**TIC110, Protein TIC110, chloroplastic, Arabidopsis thaliana**

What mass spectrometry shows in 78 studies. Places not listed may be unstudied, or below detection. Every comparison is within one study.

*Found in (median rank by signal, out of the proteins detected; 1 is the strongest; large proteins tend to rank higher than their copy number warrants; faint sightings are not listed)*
leaf epidermis; rank 170 of 3700 (1 study)
leaf epidermis (Arabidopsis thaliana with Fusarium graminearum); rank 180 of 3600 (1 study)
shoot; rank 330 of 4400 (5 studies, 77 to 610)
rosette; rank 260 of 2700 (4 studies, 170 to 570)
cell suspension culture; rank 390 of 4800 (1 study)
seedling; rank 440 of 3800 (21 studies, middle half 180 to 540)
leaf; rank 360 of 2300 (16 studies, middle half 240 to 510)
mature pollen; rank 550 of 3700 (1 study)
whole plant; rank 620 of 4600 (5 studies, 180 to 2500)
seedling (Arabidopsis thaliana with Actinacidiphila cocklensis); rank 500 of 2400 (1 study)
cultured cells; rank 630 of 3500 (3 studies, 480 to 1300)
seedling (Arabidopsis thaliana with Actinacidiphila bryophytorum); rank 530 of 2400 (1 study)
seed; rank 1300 of 7800 (1 study)
root; rank 1200 of 5700 (6 studies, 84 to 3200)
dry seed; rank 1100 of 2800 (1 study)
embryo; rank 960 of 1900 (1 study)

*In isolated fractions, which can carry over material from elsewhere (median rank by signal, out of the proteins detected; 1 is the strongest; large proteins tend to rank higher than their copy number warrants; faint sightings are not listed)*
leaf, Golgi apparatus; rank 11 of 730 (1 study)
leaf, chloroplasts; rank 46 of 1400 (1 study)
leaf, membranes; rank 84 of 2000 (2 studies, 27 to 140)
leaf, soluble fraction; rank 110 of 2000 (2 studies, 70 to 150)
leaf, thylakoid BN-PAGE band 1; rank 67 of 460 (1 study)
leaf nuclei, nuclear extract; rank 130 of 1600 (1 study)
root, plasma membrane; rank 320 of 4800 (1 study)
inflorescence, nuclei-enriched extract; rank 340 of 3200 (1 study)
chloroplasts; rank 370 of 3700 (1 study)
seed, polysomes; rank 460 of 5300 (1 study)
shoot, thylakoids; rank 370 of 2600 (1 study)
leaf, thylakoid membranes; rank 340 of 1500 (2 studies, 250 to 420)
cultured cells, clathrin-coated vesicles; rank 920 of 3400 (1 study)
seed, monosomes; rank 1600 of 6300 (1 study)

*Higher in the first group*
roots of 14-day-old Arabidopsis thaliana seedlings grown on MS Gelzan plates; proUBQ10::sfGFP-MfnG (OMY-producing) vs wild type: 1.5× (n=3)
seeds of Arabidopsis thaliana accession Col-0; imbibed (48 h) vs after-ripened seeds, monosomal fraction: 2.6× (n=3)
whole seedlings of Arabidopsis thaliana Col-0 grown 3 days in the dark; 24 h white light vs 0 h (etiolated): 1.8× (n=3)
whole seedlings of Arabidopsis thaliana Col-0 grown 3 days in the dark; 48 h white light vs 0 h (etiolated): 2× (n=3)
whole seedlings of Arabidopsis thaliana Col-0 grown 3 days in the dark; 72 h white light vs 0 h (etiolated): 2.5× (n=3)
whole seedlings of Arabidopsis thaliana Col-0 grown 3 days in the dark; 96 h white light vs 0 h (etiolated): 2.7× (n=3)

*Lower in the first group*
rosette leaves of Arabidopsis thaliana Col-0 plants; combined high light and chilling stress (72 h) vs control conditions, in Col-0: 1.6× (n=3)
seeds of Arabidopsis thaliana accession Cvi-0 vs seeds of Arabidopsis thaliana accession Col-0; Cvi-0 vs Col-0, imbibed seeds, monosomal fraction: 1.9× (n=3)
seeds of Arabidopsis thaliana accession Cvi-0 vs seeds of Arabidopsis thaliana accession Col-0; Cvi-0 vs Col-0, imbibed seeds, polysomal fraction: 2× (n=3)
6-day-old Arabidopsis thaliana Col-0 seedlings; lincomycin vs untreated, in Col-0: 1.5× (n=3)
6-day-old Arabidopsis thaliana gun1-102 mutant seedlings; lincomycin vs untreated, in gun1-102 mutant: 1.6× (n=3)
Arabidopsis thaliana Col-0 plants; carbon starvation vs control with carbon: 1.5× (n=4)
Arabidopsis thaliana Col-0 plants; nitrogen starvation vs control with nitrogen: 4.1× (n=4)
Arabidopsis thaliana plants; carbon starvation vs control with carbon, in atg5 knockout: 1.5× (n=4)
Arabidopsis thaliana plants; nitrogen starvation vs control with nitrogen, in atg5 knockout: 5× (n=4); this study has 4 more such comparisons

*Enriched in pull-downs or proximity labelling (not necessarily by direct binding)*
GFP-trap pull-downs from rosette leaves of Arabidopsis thaliana 6 h after Pf0-1 avrRps4 infiltration; YFP-PAD4 pull-down vs YFP alone: 2.9× (n=4)
GFP-trap pull-downs from rosette leaves of Arabidopsis thaliana 6 h after Pf0-1 avrRps4 infiltration; SAG101-YFP pull-down vs YFP alone: 2.5× (n=4)
anti-GFP pull-downs from three-week-old Arabidopsis thaliana plants; SWP73B-YFP pull-down vs YFP-only control: 7.6× (n=6)
anti-GFP pull-downs from three-week-old Arabidopsis thaliana plants; SWP73A-YFP pull-down vs YFP-only control: 7.9× (n=6)
anti-GFP pull-downs from three-week-old Arabidopsis thaliana plants; SWI3D-YFP pull-down vs YFP-only control: 2.6× (n=3)
streptavidin pull-downs of biotinylated proteins from Arabidopsis thaliana seedlings; Turbo-FMT pull-down vs Turbo-YFP pull-down: 4.5× (n=3)
anti-GFP pull-downs from 3-week-old Arabidopsis thaliana plants; AtMC3-GFP pull-down vs wild-type (no GFP) pull-down, both well-watered: 3.7× (n=4)

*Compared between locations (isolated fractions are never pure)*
Arabidopsis thaliana; purified trichomes vs trichome-depleted leaf: 5.5× lower (n=4)